Homo sapiens RMC1 – Regulator of MON1-CCZ1 complex (entries 1 to 179 of 359)

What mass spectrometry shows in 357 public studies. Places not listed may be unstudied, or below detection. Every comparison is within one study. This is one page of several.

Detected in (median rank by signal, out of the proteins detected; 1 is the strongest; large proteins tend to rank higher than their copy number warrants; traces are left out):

patient-derived glioblastoma cells  no. 110 of 4100 (1 study)
iPSC-derived cardiac cells  no. 680 of 6800 (1 study)
naive T cells  no. 840 of 5400 (1 study)
HEK293T cells (Homo sapiens with Severe acute respiratory syndrome coronavirus 2)  no. 900 of 5200 (1 study)
A549-ACE2 cells (Homo sapiens with Severe acute respiratory syndrome-related coronavirus)  no. 1100 of 5700 (1 study)
memory T cells  no. 1100 of 5500 (1 study)
JeKo-1 cells  no. 1200 of 5500 (1 study)
vertebra bone marrow  no. 1400 of 5400 (1 study)
pelvis bone marrow  no. 1500 of 5500 (1 study)
LNCaP AI cells  no. 1700 of 6700 (1 study)
THP-1 cells  no. 1800 of 5900 (7 studies, 620 to 3400)
skeletal muscle fibers  no. 1300 of 3200 (1 study)
HFFF-TERT fibroblasts (Homo sapiens with human cytomegalovirus)  no. 1800 of 5800 (1 study)
HUVEC-CS cells  no. 1900 of 5900 (1 study)
microglia  no. 2300 of 7200 (1 study)
iPSC-derived neurons  no. 2300 of 7500 (2 studies, 2100 to 2600)
ML-2 cells  no. 2100 of 5800 (1 study)
OCI-AML5 cells  no. 2100 of 5900 (1 study)
HMy2.C1R cells  no. 2400 of 7700 (1 study)
NCI-H660 cells  no. 2700 of 9500 (1 study)
lymphoma cell lines  no. 2700 of 9100 (1 study)
glioma stem cells  no. 2400 of 7000 (3 studies, 2100 to 4700)
KG-1a cells  no. 2200 of 6000 (1 study)
U-87 MG cells  no. 2600 of 7900 (2 studies, 2100 to 3000)
NB4 cells  no. 2300 of 6000 (1 study)
PC-3 cells  no. 2700 of 8300 (2 studies, 1600 to 3800)
sperm  no. 2100 of 5000 (5 studies, 1300 to 2600)
KG-1 cells  no. 2300 of 6000 (1 study)
AML cells  no. 2300 of 5800 (2 studies, 650 to 3900)
iPSC-derived macrophages  no. 2900 of 9100 (1 study)
SKM-1 cells  no. 2400 of 6000 (1 study)
EOL-1 cells  no. 2300 of 5900 (1 study)
OCI-AML2 cells  no. 2400 of 6100 (1 study)
NALM-6 cells  no. 2800 of 8100 (1 study)
iPSC-derived dopaminergic neurons  no. 2900 of 8800 (1 study)
Kasumi-1 cells  no. 2400 of 5900 (1 study)
HL-60 cells  no. 2300 of 5500 (4 studies, 1700 to 4000)
dermal microvascular endothelial cells  no. 2500 of 6500 (1 study)
RS4;11 cells  no. 2400 of 5800 (1 study)
cultured breast cell line  no. 2600 of 6900 (1 study)
colorectal cancer organoids  no. 2500 of 6300 (2 studies, 2000 to 3100)
HCCLM3 cells  no. 2400 of 5800 (1 study)
PLB-985 cells  no. 2500 of 5900 (1 study)
MOLM-13 cells  no. 2500 of 5800 (3 studies, 2200 to 4400)
PL-21 cells  no. 2500 of 5700 (1 study)
brain  no. 2500 of 5500 (2 studies, 1700 to 3200)
A549-ACE2 cells (Homo sapiens with Severe acute respiratory syndrome coronavirus 2)  no. 2600 of 6000 (2 studies, 1100 to 4100)
MM6 cells  no. 2600 of 5900 (1 study)
OCI-AML3 cells  no. 2600 of 6000 (1 study)
tonsil  no. 2400 of 5000 (1 study)
Mono-Mac-6 cells  no. 2600 of 6000 (1 study)
1321N1 cells  no. 3500 of 11000 (1 study)
Ramos cells  no. 2700 of 6700 (2 studies, 2500 to 3000)
neutrophils  no. 2400 of 5000 (1 study)
KM12 cells  no. 2800 of 6700 (1 study)
Jurkat cells  no. 3000 of 7500 (8 studies, middle half 2600 to 3600)
Hep3B2.1-7 cells  no. 2800 of 6600 (1 study)
GP2d cells  no. 2800 of 6700 (1 study)
cancer cell lines  no. 2800 of 6600 (1 study)
fibroblasts (Homo sapiens with human cytomegalovirus)  no. 2800 of 6600 (1 study)
THP-1 cells (Homo sapiens with Semliki Forest virus)  no. 2400 of 4900 (1 study)
HEL92.1.7 cells  no. 2700 of 5800 (1 study)
A549-ACE2 cells  no. 2700 of 6000 (2 studies, 1200 to 4200)
iPSC-derived microglia  no. 2900 of 6700 (2 studies)
blood neutrophils  no. 2300 of 4200 (4 studies, 1300 to 2800)
retinal pigment epithelium  no. 3000 of 7100 (1 study)
UT-7 cells  no. 2700 of 5900 (1 study)
RKO cells  no. 2800 of 5900 (3 studies, 1900 to 3300)
urothelial cells (Homo sapiens with BK polyomavirus)  no. 3100 of 7500 (1 study)
SIG-M5 cells  no. 2800 of 5800 (1 study)
SET-2 cells  no. 2800 of 5900 (1 study)
urothelial cells  no. 3200 of 7500 (1 study)
U-937 cells  no. 2900 of 6400 (3 studies, 2800 to 3200)
white matter  no. 3000 of 6900 (1 study)
U251 cells  no. 2700 of 5400 (1 study)
bone marrow mesenchymal stromal cells  no. 2800 of 5800 (1 study)
GAMG cells  no. 3100 of 7000 (2 studies, 2300 to 3900)
A375R cells  no. 2800 of 5600 (1 study)
BT-549 cells  no. 3100 of 7000 (1 study)
HaCaT cells  no. 3400 of 8400 (3 studies, 3100 to 4000)
BLM cells  no. 3300 of 7700 (1 study)
cholangiocytes  no. 3300 of 7500 (1 study)
AsPC-1 cells  no. 3100 of 6700 (1 study)
SK-MEL-2 cells  no. 3400 of 8000 (1 study)
gastric cancer cell lines  no. 3300 of 7500 (1 study)
SW480 and SW620 cells  no. 2300 of 3700 (1 study)
patient-derived tumoroids  no. 3200 of 6600 (1 study)
ME-1 cells  no. 3000 of 5800 (1 study)
LS180 cells  no. 4100 of 11000 (1 study)
frontal cortex  no. 2900 of 5500 (2 studies, 2400 to 3400)
blood platelets  no. 2500 of 4100 (1 study)
U1 cells (Homo sapiens with Human immunodeficiency virus 1)  no. 3200 of 6400 (1 study)
iPSC-derived neural cells  no. 3600 of 8300 (1 study)
synovial fibroblasts  no. 3100 of 6000 (1 study)
low-grade serous ovarian cancer cells  no. 2300 of 3400 (1 study)
COR-L24 cells  no. 3700 of 8500 (1 study)
NB1 cells  no. 3700 of 8300 (2 studies, 3000 to 4300)
SUM159PT cells  no. 3200 of 6400 (3 studies, 2700 to 5000)
WM239A cells  no. 3400 of 7200 (1 study)
HFFF-TERT fibroblasts (Homo sapiens with Human betaherpesvirus 5)  no. 3500 of 7800 (1 study)
glioblastoma cells  no. 3700 of 8700 (2 studies, 2700 to 4800)
MCF-7 cells  no. 3500 of 7600 (12 studies, middle half 2900 to 4000)
2-cell embryo  no. 3100 of 6100 (1 study)
OCI-Ly1 cells  no. 3600 of 7900 (1 study)
K562 cells  no. 3400 of 7000 (15 studies, middle half 2500 to 3800)
valve interstitial cells  no. 3500 of 7600 (1 study)
cultured cancer cells  no. 3700 of 8300 (1 study)
MCF10A cells  no. 3400 of 6800 (4 studies, 2500 to 4000)
cultured adipocytes  no. 3200 of 6000 (1 study)
MV4-11 cells  no. 3400 of 7000 (4 studies, 2300 to 4300)
DAOY cells  no. 3400 of 7000 (1 study)
cortical organoids  no. 3200 of 6100 (1 study)
HEK293T cells  no. 3500 of 7400 (14 studies, middle half 2800 to 4000)
T47D cells  no. 3200 of 6200 (2 studies, 3000 to 3500)
PSN1 cells  no. 3900 of 8900 (1 study)
SK-MEL-28 cells  no. 4300 of 11000 (1 study)
SK-BR-3 cells  no. 3100 of 5600 (1 study)
HaCaT cells (Homo sapiens with Human alphaherpesvirus 1)  no. 3100 of 5800 (1 study)
fibroblasts  no. 3500 of 7300 (1 study)
induced neurons  no. 3800 of 8100 (2 studies, 3300 to 4200)
monocyte-derived macrophages  no. 3200 of 5800 (5 studies, 1700 to 4500)
head and neck squamous cell carcinoma tumor  no. 4000 of 9200 (1 study)
RC-K8 cells  no. 3700 of 7800 (1 study)
D283 Med cells  no. 4100 of 9600 (1 study)
MDA-MB-231-LM2 cells  no. 3100 of 5600 (1 study)
SW480 cells  no. 3600 of 7400 (6 studies, 2900 to 4800)
GSC456 glioblastoma stem cells  no. 3500 of 7000 (1 study)
HFFF2 cells (Homo sapiens with Human betaherpesvirus 5)  no. 3500 of 6800 (1 study)
Flp-In T-REx 293 cells  no. 3900 of 8300 (1 study)
fibroblasts (Homo sapiens with Murine respirovirus)  no. 3700 of 7300 (1 study)
HUVEC  no. 3900 of 8500 (3 studies, 3700 to 4300)
SD-1 cells  no. 3200 of 5700 (1 study)
bronchial epithelial cells  no. 3200 of 5500 (1 study)
lentoid bodies  no. 4000 of 8700 (1 study)
dermal fibroblasts  no. 3500 of 6400 (3 studies, 3300 to 3500)
CD4+ CAR-T cells  no. 3100 of 5100 (1 study)
THP-1 macrophages (Homo sapiens with Vaccinia virus)  no. 3700 of 7200 (1 study)
SEM cells  no. 3900 of 8100 (1 study)
22Rv1 cells  no. 3600 of 7000 (2 studies, 3300 to 4000)
HAP1 cells  no. 3800 of 7500 (4 studies, 2800 to 5200)
cardiac endothelial cells  no. 4000 of 8400 (1 study)
TIG-3 cells  no. 3600 of 6700 (1 study)
jejunal enterocytes  no. 3400 of 6200 (1 study)
bronchial epithelial cells (Homo sapiens with Severe acute respiratory syndrome-related coronavirus)  no. 3200 of 5400 (1 study)
pancreas  no. 3500 of 6200 (1 study)
NCI-H1975 cells  no. 3900 of 7900 (1 study)
LNCaP cells  no. 3800 of 7600 (2 studies, 3600 to 4000)
cancer-associated fibroblasts  no. 3500 of 6400 (1 study)
liver  no. 3600 of 6500 (4 studies, 2600 to 4200)
skull bone marrow  no. 2900 of 4300 (1 study)
SNU-423 cells  no. 3600 of 6600 (1 study)
substantia nigra  no. 3200 of 5200 (1 study)
A431 cells  no. 4000 of 7900 (1 study)
SH-SY5Y cells  no. 4000 of 8000 (8 studies, middle half 3900 to 4100)
SW1463 cells  no. 4100 of 8600 (1 study)
A-498 cells  no. 3800 of 7400 (1 study)
prefrontal cortex  no. 4200 of 8500 (1 study)
PANC-1 cells  no. 3800 of 7200 (4 studies, 2200 to 4800)
hippocampus  no. 3100 of 4800 (1 study)
T24 cells  no. 4000 of 7700 (2 studies, 3700 to 4300)
blood outgrowth endothelial cells  no. 4100 of 8300 (1 study)
bronchial epithelial cells (Homo sapiens with Severe acute respiratory syndrome coronavirus 2)  no. 3300 of 5400 (1 study)
MCF7 and T47D cells  no. 3900 of 7400 (1 study)
T2 cells  no. 3100 of 4700 (1 study)
MDA-MB-468 cells  no. 4100 of 8200 (2 studies, 2800 to 5400)
organotypic epidermis  no. 3700 of 6700 (1 study)
H460 cells  no. 3700 of 6500 (1 study)
SK-MEL-147 cells  no. 4100 of 8000 (1 study)
A549 cells (Homo sapiens with Simian adenovirus Y25 with Severe acute respiratory syndrome coronavirus 2)  no. 3700 of 6400 (1 study)
A375 cells  no. 3800 of 6800 (7 studies, 3000 to 4600)
SU.86.86 cells  no. 4100 of 7900 (1 study)
gingival fibroblasts (Homo sapiens with Human alphaherpesvirus 1)  no. 3300 of 5200 (1 study)
iPSC-derived retinal pigment epithelium  no. 4000 of 7600 (1 study)
lung  no. 4600 of 9800 (2 studies, 4000 to 5100)
tumor  no. 3700 of 6200 (1 study)
cervical squamous cell carcinoma cells  no. 3700 of 6300 (1 study)
skin organoid epidermis  no. 3900 of 7100 (1 study)
iPSC-derived neuronal cells  no. 4100 of 7600 (1 study)
LS1034 cells  no. 4100 of 7900 (1 study)